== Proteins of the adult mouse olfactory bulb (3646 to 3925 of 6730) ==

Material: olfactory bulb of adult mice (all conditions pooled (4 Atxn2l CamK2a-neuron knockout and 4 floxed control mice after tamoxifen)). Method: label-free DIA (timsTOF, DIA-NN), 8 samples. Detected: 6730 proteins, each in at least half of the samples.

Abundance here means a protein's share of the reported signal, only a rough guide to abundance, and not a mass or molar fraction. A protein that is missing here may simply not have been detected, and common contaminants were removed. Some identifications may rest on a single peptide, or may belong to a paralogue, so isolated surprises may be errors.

  PJA2: 24 ppm
  ZYG11B: 24 ppm
  SERPINI1: 24 ppm, seen in 7 of 8
  CHD3: 24 ppm
  EDC4: 24 ppm
  JMY: 24 ppm
  GSDME: 24 ppm
  CASP3: 24 ppm
  Protein kish (Tmem167a) from Cricetulus griseus: 24 ppm
  THOC2: 24 ppm
  PDPK1: 24 ppm
  PDS5A: 24 ppm
  CTBP2: 24 ppm
  MAP3K7: 24 ppm
  FLAD1: 24 ppm
  MAPK8: 24 ppm
  ARFIP1: 24 ppm
  SMOC1: 24 ppm
  TBC1D15: 24 ppm
  ADARB1: 24 ppm
  LRFN1: 24 ppm
  UCKL1: 24 ppm
  KIF1B: 24 ppm
  ANKRD13A: 23 ppm
  PCDH9: 23 ppm
  MSRA: 23 ppm
  GATB: 23 ppm, seen in 6 of 8
  COQ8A: 23 ppm
  NEK9: 23 ppm
  WIPF3: 23 ppm, seen in 7 of 8
  POMGNT2: 23 ppm
  NBAS: 23 ppm
  ITGA7: 23 ppm
  STAT1: 23 ppm
  LAMP5: 23 ppm
  CYSTM1: 23 ppm
  ZMAT4: 23 ppm
  SARAF: 23 ppm
  RPL22L1: 23 ppm
  PBX3: 23 ppm
  RAF1: 23 ppm
  NWD2: 23 ppm
  RER1: 23 ppm
  CSPG4: 23 ppm
  ATP6AP2: 23 ppm
  GDPD5: 23 ppm
  PRPF40B: 23 ppm
  TTL: 23 ppm
  ATP8A2: 23 ppm
  STAG2: 23 ppm
  ITGA1: 23 ppm
  NAB2: 23 ppm
  HNMT: 23 ppm, seen in 5 of 8
  CAMK2N2: 23 ppm
  CTDP1: 23 ppm
  RBM45: 23 ppm
  MPP7: 23 ppm
  CSNK1E: 23 ppm
  ITPR3: 23 ppm
  NELL2: 23 ppm
  HACE1: 23 ppm
  HECW1: 23 ppm
  TMUB1: 23 ppm, seen in 7 of 8
  CDK19: 23 ppm
  RDH13: 23 ppm
  FMNL1: 23 ppm
  PRKG1: 23 ppm
  MAGED2: 23 ppm
  ZER1: 23 ppm
  SYT12: 23 ppm
  AK4P3: 23 ppm, seen in 4 of 8
  AMOT: 23 ppm
  ACHE: 23 ppm
  CTCF: 23 ppm
  FUNDC1: 23 ppm
  LSM6: 23 ppm
  GBF1: 23 ppm
  BAX: 23 ppm
  PDE5A: 23 ppm
  STAT5B: 23 ppm
  Centrosomal protein 170B (CEP170B) from Oncorhynchus kisutch: 23 ppm
  PDLIM1: 23 ppm
  CACNA1A: 23 ppm
  ADCYAP1: 23 ppm, seen in 5 of 8
  LRRC40: 23 ppm
  GPALPP1: 23 ppm
  TTYH1: 23 ppm
  PNPO: 23 ppm
  PDXP: 23 ppm
  PTPRO: 22 ppm
  SSU72: 22 ppm
  PTAR1: 22 ppm
  ITGB2: 22 ppm
  PGM5: 22 ppm
  DENND1A: 22 ppm
  ODR4: 22 ppm
  RAB11FIP5: 22 ppm
  ARHGAP12: 22 ppm
  U119B protein (Unc119b) from Oxylabes madagascariensis: 22 ppm
  TSPAN5: 22 ppm
  TPMT: 22 ppm
  TTYH3: 22 ppm
  RNF20: 22 ppm
  TOMM6: 22 ppm
  UBR3: 22 ppm
  INTS1: 22 ppm
  ICA1: 22 ppm
  TIMM8B: 22 ppm
  KIF13B: 22 ppm
  GTF2B: 22 ppm
  RPSA: 22 ppm
  ANXA1: 22 ppm
  SWAP70: 22 ppm
  STK32C: 22 ppm
  VPS8: 22 ppm
  ADAT2: 22 ppm
  ZC3H7B: 22 ppm
  RASSF2: 22 ppm
  TRAPPC1: 22 ppm
  SMAD1: 22 ppm
  C9orf72: 22 ppm
  CZIB: 22 ppm
  NME3: 22 ppm
  SPRYD3: 22 ppm
  PIGS: 22 ppm
  SLC25A35: 22 ppm
  CLPX: 22 ppm
  AJM1: 22 ppm
  ANKRD34B: 22 ppm
  OSTC: 22 ppm
  KCNA3: 22 ppm
  IGLON5: 22 ppm
  PLCD1: 22 ppm
  PPAT: 22 ppm
  SLC6A11: 22 ppm
  SRPK1: 22 ppm
  TPH2: 22 ppm
  HDHD3: 22 ppm, seen in 7 of 8
  GABRA3: 22 ppm
  MYO1B: 22 ppm
  MAP7: 22 ppm
  DNAJC2: 22 ppm
  STUM: 22 ppm
  TBL1XR1: 22 ppm
  ARHGEF17: 22 ppm
  RAPGEF1: 22 ppm
  BRD3: 22 ppm
  SLC6A6: 22 ppm, seen in 5 of 8
  PGAP1: 22 ppm
  LUZP1: 22 ppm, seen in 7 of 8
  SNX25: 21 ppm
  MAPKAPK5: 21 ppm, seen in 7 of 8
  CNPY3: 21 ppm
  DDA1: 21 ppm
  LIMK1: 21 ppm
  STK26: 21 ppm
  GOLM2: 21 ppm
  TGFB1I1: 21 ppm
  IFT74: 21 ppm
  POLB: 21 ppm
  ZW10: 21 ppm
  TPRKB: 21 ppm
  PALD1: 21 ppm
  NXF1: 21 ppm
  SIN3A: 21 ppm
  PIGB: 21 ppm, seen in 5 of 8
  CDC40: 21 ppm
  PANK1: 21 ppm
  SLAIN1: 21 ppm
  FRYL: 21 ppm
  CPLX3: 21 ppm
  UFL1: 21 ppm
  IRF2BP1: 21 ppm
  SEPSECS: 21 ppm
  MZT1: 21 ppm
  TAF5L: 21 ppm
  KLHDC2: 21 ppm
  RAB33A: 21 ppm
  LMTK3: 21 ppm
  GTF2F1: 21 ppm
  PDE8B: 21 ppm
  KCNN3: 21 ppm
  ALDH3A2: 21 ppm
  JAG1: 21 ppm, seen in 6 of 8
  MOBP: 21 ppm
  LRRC8D: 21 ppm
  IL1RAPL1: 21 ppm
  MPDZ: 21 ppm
  CACNG4: 21 ppm
  PHOSPHO1: 21 ppm
  VPS18: 21 ppm
  MAIP1: 21 ppm
  PCDH17: 21 ppm
  TM223 protein (Tmem223) from Orthonyx spaldingii: 21 ppm, seen in 7 of 8
  SHISA8: 21 ppm
  NCBP3: 21 ppm
  LNPEP: 21 ppm
  SUPT4H1: 21 ppm
  HEXA: 21 ppm
  CYTH3: 21 ppm
  SNUPN: 21 ppm, seen in 7 of 8
  CPSF3: 21 ppm
  IGSF8: 21 ppm
  IGSF1: 21 ppm
  VLDLR: 21 ppm
  PPP4R2: 21 ppm
  UFSP2: 21 ppm
  KLHL22: 21 ppm
  AAMDC: 21 ppm
  EIF5A: 21 ppm
  ARL5A: 21 ppm
  DSTYK: 21 ppm, seen in 4 of 8
  VAMP3: 21 ppm
  PIK3R2: 21 ppm
  KLC4: 21 ppm
  LSM14B: 21 ppm
  CBLN4: 21 ppm
  UNC5C: 21 ppm
  NETO1: 21 ppm
  MICALL1: 21 ppm, seen in 7 of 8
  STRIP1: 21 ppm
  DOCK1: 21 ppm
  TBC1D9B: 21 ppm
  MBD2: 21 ppm
  SEC14L3: 21 ppm
  TBC1D4: 21 ppm
  MYCBP: 21 ppm
  SEC16A: 21 ppm
  GRAMD4: 21 ppm
  CCDC91: 21 ppm
  OSBPL2: 21 ppm
  AP3B1: 21 ppm
  ADAR: 21 ppm
  STRADA: 21 ppm
  STRIP2: 21 ppm
  WDR45B: 21 ppm
  MRPS22: 21 ppm
  TTC3: 21 ppm
  TRIM67: 21 ppm
  EHD2: 21 ppm
  NUP35: 21 ppm
  MRPL22: 21 ppm
  ADHFE1: 21 ppm
  ISY1: 21 ppm
  ATP1B3: 20 ppm
  EEIG2: 20 ppm
  JAKMIP1: 20 ppm
  SNIP1: 20 ppm
  CHAT: 20 ppm
  MLLT11: 20 ppm
  STX8: 20 ppm
  ZNF148: 20 ppm
  XRCC1: 20 ppm
  CMTR1: 20 ppm
  SYT3: 20 ppm
  PALM: 20 ppm
  ASH2L: 20 ppm
  RNF141: 20 ppm
  CSMD3: 20 ppm
  BNIP3: 20 ppm
  CFAP20: 20 ppm
  CLIC6: 20 ppm
  ENPP2: 20 ppm
  OTUD7A: 20 ppm
  PGS1: 20 ppm
  SNX7: 20 ppm
  MAP2K5: 20 ppm
  TSC22D2: 20 ppm
  LRCH2: 20 ppm
  IP6K1: 20 ppm
  LUZP2: 20 ppm
  FCSK: 20 ppm
  BPTF: 20 ppm
  HAX1: 20 ppm, seen in 7 of 8
  ARRB2: 20 ppm
  TMTC3: 20 ppm
  GGPS1: 20 ppm
  VKORC1: 20 ppm
  PHC2: 20 ppm
  HDAC4: 20 ppm